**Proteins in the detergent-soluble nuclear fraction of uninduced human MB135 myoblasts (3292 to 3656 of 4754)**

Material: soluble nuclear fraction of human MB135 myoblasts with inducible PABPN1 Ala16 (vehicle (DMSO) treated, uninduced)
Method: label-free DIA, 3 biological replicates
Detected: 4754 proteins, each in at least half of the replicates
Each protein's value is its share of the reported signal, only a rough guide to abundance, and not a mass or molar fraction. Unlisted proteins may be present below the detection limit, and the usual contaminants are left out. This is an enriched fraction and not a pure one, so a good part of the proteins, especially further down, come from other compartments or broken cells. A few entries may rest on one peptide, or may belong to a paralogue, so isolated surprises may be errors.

| gene | abundance (ppm) |
| --- | --- |
| KEAP1 | 11 |
| AIDA | 11 |
| L3MBTL2 | 11 |
| TMEM87A | 11 |
| STAMBPL1 | 11 |
| SFSWAP | 11 |
| DBR1 | 11 |
| YTHDF1 | 11 |
| CERS6 | 11 |
| TRIP13 | 11 |
| INTS15 | 11 |
| UBE2Z | 11 |
| CWC27 | 11 |
| CUL3 | 11 |
| CDK17 | 11 |
| HEXA | 11 |
| ADGRE5 | 11 |
| MYF5 | 11 |
| PTPRG | 11 |
| PSME4 | 11 |
| EGR1 | 11 |
| SNX12 | 11 |
| DNPEP | 11 |
| CBX6 | 11 |
| TMA16 | 11 |
| NUSAP1 | 10 |
| BTF3 | 10 |
| PAK1/PAK2 | 10 |
| POLR3B | 10 |
| SNX33 | 10 |
| FASTKD2 | 10 |
| CDC26 | 10 |
| TJP2 | 10 |
| ELL | 10 |
| OXA1L | 10 |
| UTP23 | 10 |
| RELA | 10 |
| ZNF462 | 10 |
| SLC12A2 | 10 |
| B3GAT3 | 10 |
| KDM4B | 10 |
| APPL1 | 10 |
| SEC24B | 10 |
| NEIL2 | 10 |
| C1orf198 | 10 |
| SAP30BP | 10 |
| GRIPAP1 | 10 |
| MCRIP1 | 10 |
| KANSL3 | 10 |
| ASB6 | 10 |
| SYDE1 | 10 |
| PRPF18 | 10 |
| TXLNA | 10 |
| AFG2B | 10 |
| UQCC2 | 10 |
| MARK3 | 10 |
| IDUA | 10 |
| SH3PXD2B/SH3PXD2A | 10 |
| ATP5ME | 10 |
| TENT2 | 10 |
| CLCC1 | 10 |
| BCL2L13 | 10 |
| TIMM50 | 10 |
| DYRK1A/DYRK1B | 10 |
| DENND2B | 10 |
| CDC42EP3 | 10 |
| TOE1 | 10 |
| MCMBP | 10 |
| EIF2B5 | 10 |
| MICU2 | 10 |
| ACOX3 | 10 |
| SETD2 | 10 |
| PARD3 | 10 |
| COL6A1 | 10 |
| GNB4 | 10 |
| STARD13 | 10 |
| EEFSEC | 10 |
| MRPL17 | 10 |
| MARK2 | 10 |
| PPP6R3 | 10 |
| OGFOD3 | 10 |
| GAS1 | 10 |
| SPRYD4 | 10 |
| TMEM245 | 10 |
| ZGPAT | 10 |
| ZNF316 | 10 |
| ELMO2 | 10 |
| NEMF | 10 |
| BRPF1 | 10 |
| SIRT2 | 9.9 |
| PPFIA1 | 9.9 |
| DNAJC13 | 9.9 |
| PPP5C | 9.9 |
| TMEM50A | 9.9 |
| SEPTIN8 | 9.9 |
| NOM1 | 9.9 |
| GOPC | 9.9 |
| ELMOD2 | 9.9 |
| BRI3BP | 9.9 |
| PARP2 | 9.9 |
| STK3 | 9.8 |
| SELENBP1 | 9.8 |
| USP47 | 9.8 |
| USP22 | 9.8 |
| HYCC1 | 9.8 |
| OR1M1 | 9.8 |
| YAF2 | 9.8 |
| CDC42EP1 | 9.8 |
| OSTF1 | 9.7 |
| NDE1 | 9.7 |
| UBE2F | 9.7 |
| FAM168A | 9.7 |
| PTK2 | 9.7 |
| BTF3L4 | 9.7 |
| RSBN1 | 9.7 |
| CDK5 | 9.7 |
| TKFC | 9.7 |
| CDC42BPB | 9.7 |
| MOV10 | 9.7 |
| KIF1B | 9.7 |
| PSMD10 | 9.7 |
| AAR2 | 9.7 |
| PPOX | 9.7 |
| NXT1 | 9.6 |
| CASK | 9.6 |
| ERAP1 | 9.6 |
| WDFY1 | 9.6 |
| TRIM22 | 9.6 |
| USP54 | 9.6 |
| TSPO | 9.6 |
| ZBTB33 | 9.6 |
| CPT1A | 9.6 |
| SMAD1 | 9.6 |
| SLC25A10 | 9.6 |
| PIGG | 9.6 |
| ISOC1 | 9.6 |
| EYA3 | 9.6 |
| CDK8/CDK19 | 9.6 |
| GLT8D1 | 9.6 |
| PKN2 | 9.5 |
| SARM1 | 9.5 |
| MTSS2 | 9.5 |
| MYL4 | 9.5 |
| OSBP | 9.5 |
| BCCIP | 9.5 |
| NUDT1 | 9.5 |
| RAB23 | 9.5 |
| PDK1 | 9.5 |
| MRPS34 | 9.5 |
| SNX27 | 9.5 |
| MRPL4 | 9.5 |
| GLIPR1 | 9.5 |
| C6orf120 | 9.5 |
| PCK2 | 9.5 |
| QDPR | 9.4 |
| TRAPPC4 | 9.4 |
| TAF10 | 9.4 |
| NT5DC1 | 9.4 |
| DUT | 9.4 |
| TIPRL | 9.4 |
| MRPS7 | 9.4 |
| PPM1F | 9.4 |
| TRIM38 | 9.4 |
| SETMAR | 9.4 |
| DNAJC19 | 9.3 |
| RNF2 | 9.3 |
| ORMDL2/ORMDL3/ORMDL1 | 9.3 |
| ING1 | 9.3 |
| ACOX1 | 9.3 |
| COL6A3 | 9.3 |
| MAP2K4 | 9.3 |
| CUTA | 9.2 |
| Q6ZSR9 | 9.2 |
| PMVK | 9.2 |
| ORC5 | 9.2 |
| PPP1R13L | 9.2 |
| DSN1 | 9.2 |
| DCXR | 9.2 |
| ZHX2 | 9.2 |
| DNAJC10 | 9.2 |
| CEP131 | 9.2 |
| NCKIPSD | 9.2 |
| NEK7 | 9.2 |
| MMP2 | 9.2 |
| KMT2B | 9.1 |
| UCHL3 | 9.1 |
| EML2 | 9.1 |
| ARL6IP4 | 9.1 |
| PTRH2 | 9.1 |
| KIF20B | 9.1 |
| POLD3 | 9.1 |
| RETSAT | 9.1 |
| HSP90AB2P | 9.1 |
| PIN1 | 9.1 |
| CYP27A1 | 9 |
| ZCCHC9 | 9 |
| HMGN5 | 9 |
| CPD | 9 |
| SHC1 | 9 |
| PIGS | 9 |
| LRRC40 | 9 |
| KRT18 | 9 |
| ZNF622 | 9 |
| USP11 | 8.9 |
| GTPBP1 | 8.9 |
| ADPRS | 8.9 |
| SIRT6 | 8.9 |
| FBXO11 | 8.9 |
| SEPHS1 | 8.9 |
| ERBIN | 8.9 |
| TSSC4 | 8.9 |
| RPUSD2 | 8.9 |
| CYTH2 | 8.9 |
| CKS1B | 8.9 |
| TNRC18 | 8.9 |
| QRICH1 | 8.9 |
| MAP4K5 | 8.9 |
| FADS3 | 8.9 |
| SUMF1 | 8.9 |
| ARHGAP10 | 8.9 |
| KDSR | 8.9 |
| DNAJC16 | 8.8 |
| B3GALT6 | 8.8 |
| SAV1 | 8.8 |
| DEPDC7 | 8.8 |
| COL10A1 | 8.8 |
| MTHFD2 | 8.8 |
| PAK2 | 8.8 |
| SGO2 | 8.8 |
| SRP19 | 8.8 |
| SLC26A2 | 8.8 |
| DFFA | 8.8 |
| TACC1 | 8.8 |
| DHX57/DHX29 | 8.8 |
| MINK1 | 8.8 |
| RAB1B | 8.8 |
| FOXO1 | 8.7 |
| FANCD2 | 8.7 |
| VPS37B | 8.7 |
| TOR1A | 8.7 |
| PIMREG | 8.7 |
| SPATS2 | 8.7 |
| BAZ2A | 8.7 |
| TBK1 | 8.7 |
| DENR | 8.7 |
| COPG2 | 8.7 |
| BICD2 | 8.6 |
| ABLIM1 | 8.6 |
| STAU2 | 8.6 |
| GGCT | 8.6 |
| ACAT2 | 8.6 |
| MRPS27 | 8.6 |
| PLSCR1 | 8.6 |
| GJA1 | 8.6 |
| TANC2 | 8.6 |
| ALG10/ALG10B | 8.6 |
| ECI2 | 8.6 |
| WASHC2A/WASHC2C | 8.6 |
| TMED1 | 8.6 |
| TRIM33 | 8.5 |
| VBP1 | 8.5 |
| TTC13 | 8.5 |
| CETN3 | 8.5 |
| DUSP23 | 8.5 |
| GALC | 8.5 |
| MIX23 | 8.5 |
| CHORDC1 | 8.5 |
| COMMD9 | 8.5 |
| CIAO1 | 8.5 |
| DRG2 | 8.5 |
| PPP4R2 | 8.5 |
| LPCAT3 | 8.5 |
| NSMCE1 | 8.4 |
| RSF1 | 8.4 |
| VEZF1 | 8.4 |
| GFM1 | 8.4 |
| VRK2 | 8.4 |
| SERPINE2 | 8.4 |
| PDPR | 8.4 |
| SH3PXD2A | 8.4 |
| VPS45 | 8.4 |
| HSPBP1 | 8.4 |
| CDKN1A | 8.4 |
| NAPRT | 8.4 |
| CEP89 | 8.3 |
| UIMC1 | 8.3 |
| CD14 | 8.3 |
| KAT2A | 8.3 |
| MRPL15 | 8.3 |
| SPAG7 | 8.3 |
| RLF | 8.3 |
| AASDHPPT | 8.3 |
| FLYWCH2 | 8.3 |
| TRPS1 | 8.3 |
| PLPBP | 8.3 |
| KDELR3 | 8.3 |
| UBN1 | 8.3 |
| NQO2 | 8.3 |
| ARHGAP21 | 8.3 |
| GPATCH11 | 8.3 |
| LIG4 | 8.2 |
| RABGEF1 | 8.2 |
| BCKDHB | 8.2 |
| PKP4 | 8.2 |
| EMC10 | 8.2 |
| RFT1 | 8.2 |
| MAP2K3 | 8.2 |
| ITGA6 | 8.2 |
| FOXK2 | 8.2 |
| HAT1 | 8.2 |
| WDR48 | 8.2 |
| RTF2 | 8.2 |
| FBN1 | 8.2 |
| ORC2 | 8.1 |
| GTF2H1 | 8.1 |
| PIP4P2 | 8.1 |
| ETV6 | 8.1 |
| HAGH | 8.1 |
| GNL3L | 8.1 |
| MRAS | 8.1 |
| CTSF | 8.1 |
| PSRC1 | 8.1 |
| MRPS9 | 8.1 |
| CWF19L1 | 8.1 |
| TNRC6B | 8.1 |
| SIX1/SIX2 | 8.1 |
| DYNLT1 | 8.1 |
| YKT6 | 8 |
| SRP54 | 8 |
| GIT1 | 8 |
| VPS26B | 8 |
| SERPINB1 | 8 |
| ITGA10 | 8 |
| ADAM17 | 8 |
| OXCT1 | 8 |
| DOCK1 | 8 |
| PPP1R12B | 8 |
| EIF2B1 | 7.9 |
| NCAPG2 | 7.9 |
| EP300/CREBBP | 7.9 |
| COMMD4 | 7.9 |
| TUBGCP6 | 7.9 |
| MAP1S | 7.9 |
| MDP1 | 7.9 |
| C2CD5 | 7.8 |
| MED19 | 7.8 |
| GCLM | 7.8 |
| POLR1H | 7.8 |
| MAEA | 7.8 |
| NTHL1 | 7.8 |
| ARHGEF11 | 7.8 |
| GPR180 | 7.8 |
| GNAQ | 7.8 |
| NSRP1 | 7.8 |
| ORC4 | 7.8 |
| PTDSS2 | 7.8 |
| AAK1 | 7.7 |
| PDCD7 | 7.7 |
| EXOC2 | 7.7 |
| NRBP1 | 7.7 |
| LSM7 | 7.7 |
| UFSP2 | 7.7 |
| ZBTB40 | 7.7 |
| KIF14 | 7.7 |
| MRPL55 | 7.7 |